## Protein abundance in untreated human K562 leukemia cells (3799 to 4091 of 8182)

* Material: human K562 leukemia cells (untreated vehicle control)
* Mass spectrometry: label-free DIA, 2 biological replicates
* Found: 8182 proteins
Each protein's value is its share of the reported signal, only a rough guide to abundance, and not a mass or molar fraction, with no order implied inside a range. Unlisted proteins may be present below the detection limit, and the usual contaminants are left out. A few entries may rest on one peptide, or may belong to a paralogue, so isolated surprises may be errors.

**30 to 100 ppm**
BRISC complex subunit Abraxas 2 (ABRAXAS2); Acyl-CoA-binding domain-containing protein 5 (ACBD5); Activating molecule in BECN1-regulated autophagy protein 1 (AMBRA1); Ankyrin repeat and MYND domain-containing protein 2 (ANKMY2); Arfaptin-2 (ARFIP2); Copper transport protein ATOX1 (ATOX1); ATP synthase peripheral stalk subunit OSCP, mitochondrial (ATP5PO); Attractin (ATRN); 2-oxoisovalerate dehydrogenase subunit alpha, mitochondrial (BCKDHA); BRCA1-associated protein (BRAP); Butyrophilin subfamily 2 member A1 (BTN2A1); Ashwin (C2orf49); Coiled-coil domain-containing protein 174 (CCDC174); Cell cycle progression protein 1 (CCPG1); Cyclin-dependent kinase 6 (CDK6); Centrin-2 (CETN2); COX assembly mitochondrial protein 2 homolog (CMC2); Conserved oligomeric Golgi complex subunit 1 (COG1); Catechol O-methyltransferase (COMT); CBP80/20-dependent translation initiation factor (CTIF); Alpha-catulin (CTNNAL1); DIS3-like exonuclease 1 (DIS3L).
Histone-lysine N-methyltransferase, H3 lysine-79 specific (DOT1L); Dual specificity tyrosine-phosphorylation-regulated kinase 1A (DYRK1A); Enoyl-CoA delta isomerase 1, mitochondrial (ECI1); Evolutionarily conserved signaling intermediate in Toll pathway, mitochondrial (ECSIT); Eukaryotic translation elongation factor 1 epsilon-1 (EEF1E1); Transcription elongation factor 1 homolog (ELOF1); Ectonucleoside triphosphate diphosphohydrolase 6 (ENTPD6); Electron transfer flavoprotein-ubiquinone oxidoreductase, mitochondrial (ETFDH); Exosome complex component RRP40 (EXOSC3); Flotillin-2 (FLOT2); Protein farnesyltransferase subunit beta (FNTB); Forkhead box protein L2 (FOXL2); Lysosomal alpha-glucosidase (GAA); Guanylate-binding protein 2 (GBP2); FAD-linked sulfhydryl oxidase ALR (GFER); GMP reductase 2 (GMPR2); Glutathione S-transferase kappa 1 (GSTK1); GTP-binding protein 1 (GTPBP1); Probable E3 ubiquitin-protein ligase HERC1 (HERC1); Protein Hikeshi (HIKESHI); Hydroxysteroid dehydrogenase-like protein 2 (HSDL2); Integrator complex subunit 8 (INTS8).
Kinesin-like protein KIF3B (KIF3B); Chromosome-associated kinesin KIF4A (KIF4A); Histone-lysine N-methyltransferase 2B (KMT2B); Protein KRI1 homolog (KRI1); Lethal(3)malignant brain tumor-like protein 3 (L3MBTL3); LIM domain-binding protein 1 (LDB1); Low density lipoprotein receptor adapter protein 1 (LDLRAP1); Melanoma-associated antigen D2 (MAGED2); Alpha-mannosidase 2 (MAN2A1); Dual specificity mitogen-activated protein kinase kinase 7 (MAP2K7); MAP kinase-activated protein kinase 3 (MAPKAPK3); Mediator of RNA polymerase II transcription subunit 26 (MED26); tRNA (guanine-N(7)-)-methyltransferase (METTL1); Macrophage migration inhibitory factor (MIF); Multiple inositol polyphosphate phosphatase 1 (MINPP1); MAP kinase-interacting serine/threonine-protein kinase 1 (MKNK1); Mortality factor 4-like protein 2 (MORF4L2); Large ribosomal subunit protein bL9m (MRPL9); Small ribosomal subunit protein uS12m (MRPS12); Small ribosomal subunit protein uS15m (MRPS15); Methionine-R-sulfoxide reductase B2, mitochondrial (MSRB2); Unconventional myosin-Id (MYO1D).
N-alpha-acetyltransferase 11 (NAA11); Alpha-N-acetylgalactosaminidase (NAGA); Nectin-2 (NECTIN2); Nuclear factor of activated T-cells 5 (NFAT5); NF-kappa-B inhibitor beta (NFKBIB); Protein NipSnap homolog 3A (NIPSNAP3A); Neurogenic locus notch homolog protein 1 (NOTCH1); Histone-lysine N-methyltransferase NSD2 (NSD2); 5'-nucleotidase domain-containing protein 3 (NT5DC3); Optineurin (OPTN); Osteopetrosis-associated transmembrane protein 1 (OSTM1); Lysine-specific demethylase PHF2 (PHF2); Phosphorylase b kinase regulatory subunit alpha, liver isoform (PHKA2); Phosphatidylinositol 3-kinase catalytic subunit type 3 (PIK3C3); Serine/threonine-protein kinase pim-2 (PIM2); Phosphatidylinositol 4-phosphate 5-kinase type-1 gamma (PIP5K1C); DNA polymerase subunit gamma-2 (POLG2); Protein arginine N-methyltransferase 6 (PRMT6); Mitochondrial ribonuclease P catalytic subunit (PRORP); Phosphatidylserine synthase 2 (PTDSS2); Queuosine 5'-phosphate N-glycosylase/hydrolase (QNG1); Transcriptional regulator QRICH1 (QRICH1).
Cell cycle checkpoint protein RAD1 (RAD1); RNA-binding motif protein, X-linked 2 (RBMX2); Rhox homeobox family member 2B (RHOXF2B/RHOXF2); Rhophilin-2 (RHPN2); SAP30-binding protein (SAP30BP); Septin-5 (SEPTIN5); Histone-lysine N-methyltransferase SETD7 (SETD7); SH3KBP1-binding protein 1 (SHKBP1); E3 ubiquitin-protein ligase SHPRH (SHPRH); SIN3-HDAC complex-associated factor (SINHCAF); Electrogenic aspartate/glutamate antiporter SLC25A13, mitochondrial (SLC25A13); Proton-coupled zinc antiporter SLC30A1 (SLC30A1); High affinity copper uptake protein 1 (SLC31A1); Zinc transporter SLC39A7 (SLC39A7); Pre-mRNA-splicing factor SLU7 (SLU7); Mothers against decapentaplegic homolog 4 (SMAD4); Small integral membrane protein 26 (SMIM26); Sphingomyelin phosphodiesterase 4 (SMPD4); Sperm surface protein Sp17 (SPA17); Spindlin-2A (SPIN2A/SPIN2B); Serine palmitoyltransferase 2 (SPTLC2); Small ubiquitin-related modifier 3 (SUMO3).
Protein TANC2 (TANC2); Transport and Golgi organization protein 2 homolog (TANGO2); Thromboxane A2 receptor (TBXA2R); Tectonin beta-propeller repeat-containing protein 1 (TECPR1); Thymidine kinase, cytosolic (TK1); Transmembrane protein 263 (TMEM263); Tropomodulin-1 (TMOD1); Taperin (TPRN); Activating signal cointegrator 1 (TRIP4); Hamartin (TSC1); Tetratricopeptide repeat protein 19, mitochondrial (TTC19); Upstream-binding protein 1 (UBP1); Ubiquitin carboxyl-terminal hydrolase 34 (USP34); Valine--tRNA ligase, mitochondrial (VARS2); Vacuolar protein sorting-associated protein 33B (VPS33B); E3 ubiquitin-protein ligase XIAP (XIAP); Zinc finger MYM-type protein 1 (ZMYM1); Zinc finger MYM-type protein 3 (ZMYM3); Zinc finger protein 816 (ZNF816).

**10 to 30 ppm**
Iron-sulfur clusters transporter ABCB7, mitochondrial (ABCB7); ATP-binding cassette sub-family C member 4 (ABCC4); 2-aminoethanethiol dioxygenase (ADO); Arf-GAP with GTPase, ANK repeat and PH domain-containing protein 1 (AGAP1); Akirin-2 (AKIRIN2); Anaphase-promoting complex subunit 5 (ANAPC5); AP-1 complex subunit sigma-1A (AP1S1); MICOS complex subunit MIC26 (APOO); Arylsulfatase A (ARSA); Histone chaperone ASF1B (ASF1B); Ubiquitin-like modifier-activating enzyme ATG7 (ATG7).
Beta-1,4-galactosyltransferase 2 (B4GALT2); BAR/IMD domain-containing adapter protein 2-like 1 (BAIAP2L1); Branched-chain-amino-acid aminotransferase, mitochondrial (BCAT2); B-cell CLL/lymphoma 9-like protein (BCL9L); BCL-6 corepressor (BCOR); Biogenesis of lysosome-related organelles complex 1 subunit 5 (BLOC1S5); Bromodomain and WD repeat-containing protein 3 (BRWD3); UPF0669 protein C6orf120 (C6orf120); Caskin-2 (CASKIN2); Coiled-coil domain-containing protein 120 (CCDC120); Centrosomal protein of 97 kDa (CEP97).
Serine/threonine-protein kinase Chk2 (CHEK2); Charged multivesicular body protein 6 (CHMP6); CDGSH iron-sulfur domain-containing protein 1 (CISD1); Cytochrome c oxidase subunit 6B1 (COX6B1); Carboxypeptidase Q (CPQ); CTD small phosphatase-like protein 2 (CTDSPL2); Protein CUSTOS (CUSTOS); CWF19-like protein 1 (CWF19L1); Dedicator of cytokinesis protein 8 (DOCK8); Diphthine methyltransferase (DPH7); RNA/RNP complex-1-interacting phosphatase (DUSP11).
Dynein light chain 1, cytoplasmic (DYNLL1/DYNLL2); Eukaryotic elongation factor 2 kinase (EEF2K); ETS-related transcription factor Elf-2 (ELF2); Elongator complex protein 5 (ELP5); Protein FAM184A (FAM184A); F-box only protein 42 (FBXO42); FK506-binding protein 15 (FKBP15); Ribitol 5-phosphate transferase FKRP (FKRP); Forkhead box protein K1 (FOXK1); Alpha-(1,6)-fucosyltransferase (FUT8); Fizzy-related protein homolog (FZR1).
Galactose mutarotase (GALM); N-acetylgalactosamine-6-sulfatase (GALNS); Polypeptide N-acetylgalactosaminyltransferase 12 (GALNT12); Glutamate--cysteine ligase catalytic subunit (GCLC); Glutathione hydrolase 7 (GGT7); PDZ domain-containing protein GIPC1 (GIPC1); Progranulin (GRN); Translation factor GUF1, mitochondrial (GUF1); Glycogenin-1 (GYG1); Histone deacetylase 7 (HDAC7); HEAT repeat-containing protein 3 (HEATR3).
Histone PARylation factor 1 (HPF1); Integrator complex subunit 6 (INTS6); Integrator complex subunit 7 (INTS7); Integrator complex subunit 9 (INTS9); Inositol 1,4,5-trisphosphate receptor-interacting protein (ITPRIP); Influenza virus NS1A-binding protein (IVNS1ABP); Probable JmjC domain-containing histone demethylation protein 2C (JMJD1C); Kelch-like protein 7 (KLHL7); LIM domain kinase 1 (LIMK1); Protein LLP homolog (LLPH); Lysosomal cobalamin transport escort protein LMBD1 (LMBRD1).
Leucine-rich repeat-containing protein 42 (LRRC42); LysM and putative peptidoglycan-binding domain-containing protein 1 (LYSMD1); Large ribosomal subunit protein bL12m (MRPL12); Metallothionein-2 (MT2A/MT1E/MT1G/…); Metastasis-associated protein MTA3 (MTA3); Phosphatidylinositol-3,5-bisphosphate 3-phosphatase MTMR14 (MTMR14); Poly(A) RNA polymerase, mitochondrial (MTPAP); Deubiquitinase MYSM1 (MYSM1); N-alpha-acetyltransferase 50 (NAA50); N-acetylglucosamine-1-phosphodiester alpha-N-acetylglucosaminidase (NAGPA); Nuclear distribution protein nudE homolog 1 (NDE1).
Nuclear distribution protein nudE-like 1 (NDEL1); NADH dehydrogenase [ubiquinone] 1 beta subcomplex subunit 5, mitochondrial (NDUFB5); Negative elongation factor A (NELFA); Nuclear factor of activated T-cells, cytoplasmic 1 (NFATC1); NF-kappa-B inhibitor epsilon (NFKBIE); Nicotinamide/nicotinic acid mononucleotide adenylyltransferase 3 (NMNAT3); GTPase NRas (NRAS); Cytosolic Fe-S cluster assembly factor NUBP2 (NUBP2); Kinetochore protein Nuf2 (NUF2); 2-oxoglutarate and iron-dependent oxygenase domain-containing protein 3 (OGFOD3); PAX3- and PAX7-binding protein 1 (PAXBP1).
Proprotein convertase subtilisin/kexin type 9 (PCSK9); PHD and RING finger domain-containing protein 1 (PHRF1); PIH1 domain-containing protein 1 (PIH1D1); PIN2/TERF1-interacting telomerase inhibitor 1 (PINX1); Pyruvate kinase PKLR (PKLR); Phospholipid phosphatase 1 (PLPP1); RelA-associated inhibitor (PPP1R13L); Protein kinase C theta type (PRKCQ); Protein arginine N-methyltransferase 7 (PRMT7); Vitamin K-dependent protein S (PROS1); Pre-mRNA-splicing factor 38B (PRPF38B).
Proteasome subunit beta type-3 (PSMB3); Prostaglandin reductase 3 (PTGR3); Uncharacterized protein FLJ45252 (Q6ZSR9); Ras-related protein Rab-18 (RAB18); Ras-related protein Rab-5C (RAB5C); Ras GTPase-activating protein 3 (RASA3); CapZ-interacting protein (RCSD1); ATP-dependent DNA helicase Q4 (RECQL4); DNA-binding protein REPIN1 (REPIN1); RNA exonuclease 4 (REXO4); Guanine nucleotide exchange factor subunit RIC1 (RIC1).
E3 ubiquitin-protein ligase RNF113A (RNF113A); RING finger protein 214 (RNF214); Ribosome production factor 1 (RPF1); Ribosomal protein S6 kinase delta-1 (RPS6KC1); Ras-related GTP-binding protein C (RRAGC); Ribonucleoside-diphosphate reductase subunit M2 B (RRM2B); RWD domain-containing protein 4 (RWDD4); Selenocysteine lyase (SCLY); SEC14-like protein 1 (SEC14L1); Semaphorin-7A (SEMA7A); Septin-6 (SEPTIN6).
Endophilin-B2 (SH3GLB2); SH2 domain-containing adapter protein B (SHB); Leucine-rich repeat protein SHOC-2 (SHOC2); Smoothelin (SMTN); Spectrin beta chain, non-erythrocytic 2 (SPTBN2); Serine/arginine-rich splicing factor 11 (SRSF11); Stimulator of interferon genes protein (STING1); Serine/threonine-protein kinase 3 (STK3); Serine/threonine-protein kinase 40 (STK40); Serine/threonine-protein kinase TAO3 (TAOK3); Threonine--tRNA ligase 2, cytoplasmic (TARS3).
TBC1 domain family member 23 (TBC1D23); Telomeric repeat-binding factor 1 (TERF1); Homeobox protein TGIF2LX (TGIF2LX); Serine/threonine-protein kinase tousled-like 2 (TLK2); Transmembrane protein 158 (TMEM158); Trinucleotide repeat-containing gene 6A protein (TNRC6A); Torsin-1B (TOR1B); TOX high mobility group box family member 4 (TOX4); TRAF3-interacting protein 1 (TRAF3IP1); E3 ubiquitin-protein ligase TRIM36 (TRIM36); E3 ubiquitin-protein ligase TRIM41 (TRIM41).
E3 ubiquitin-protein ligase TRIM56 (TRIM56); Tastin (TROAP); Tetratricopeptide repeat protein 14 (TTC14); Putative E3 ubiquitin-protein ligase UBR7 (UBR7); UBX domain-containing protein 2A (UBXN2A); Ubiquinol-cytochrome c reductase complex assembly factor 2 (UQCC2); Unhealthy ribosome biogenesis protein 2 homolog (URB2); Ubiquitin carboxyl-terminal hydrolase 38 (USP38); Ubiquitin carboxyl-terminal hydrolase 42 (USP42); GATOR2 complex protein WDR59 (WDR59); WD repeat, SAM and U-box domain-containing protein 1 (WDSUB1).
YTH domain-containing protein 1 (YTHDC1); Zinc finger CCCH domain-containing protein 14 (ZC3H14); Zinc finger CCHC domain-containing protein 8 (ZCCHC8); Zinc finger protein-like 1 (ZFPL1); Zinc finger FYVE domain-containing protein 16 (ZFYVE16); Zinc finger MYM-type protein 2 (ZMYM2); Zinc finger protein 800 (ZNF800); Zinc finger and SCAN domain-containing protein 29 (ZSCAN29); Outer kinetochore KNL1 complex subunit ZWINT (ZWINT); ZZ-type zinc finger-containing protein 3 (ZZZ3).